== Rattus norvegicus Plvap, Plasmalemma vesicle-associated protein [Q9WV78] ==

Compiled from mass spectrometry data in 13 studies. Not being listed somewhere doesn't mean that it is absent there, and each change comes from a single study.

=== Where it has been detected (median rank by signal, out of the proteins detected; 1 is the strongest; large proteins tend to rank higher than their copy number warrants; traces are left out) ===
• lung | no. 370 of 5100 (3 studies, 200 to 640)
• neurointermediate lobe of pituitary | no. 1100 of 7400 (2 studies, 860 to 1300)
• glomerulus | no. 1200 of 6200 (1 study)
• biotube graft | no. 750 of 1600 (1 study)
• kidney | no. 1400 of 5100 (5 studies, 1100 to 1600)
• skeletal muscle | no. 1200 of 3400 (1 study)
• spleen | no. 1400 of 2600 (1 study)
• submandibular gland | no. 2000 of 4700 (1 study)
• right atrium | no. 2500 of 5700 (1 study)
• primitive heart tube | no. 2900 of 7100 (1 study)
• left atrium | no. 3300 of 5600 (1 study)
• heart primordium | no. 4500 of 7200 (1 study)
• kidney tubules | no. 4100 of 5900 (1 study)

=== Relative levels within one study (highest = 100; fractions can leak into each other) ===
• right atrium 100, left atrium 67, right ventricle 13
• lung 100, kidney 24, spleen 12
• testis 100, lung 48, skeletal muscle 20, kidney 17

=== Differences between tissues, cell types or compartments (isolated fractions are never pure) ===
• kidney vs lung — Rattus norvegicus — 3.7-fold lower (n=8, technical repeats)
• tubules vs glomeruli, after ex vivo perifusion — Rattus norvegicus — 37-fold lower (n=3)
• lung vs kidney — Rattus norvegicus — 2.6-fold higher (n=4)
• right atrium vs right ventricle — heart tissue of rats — 7.8-fold higher (n=3)
• testis vs kidney — Rattus norvegicus — 4.1-fold higher (n=4)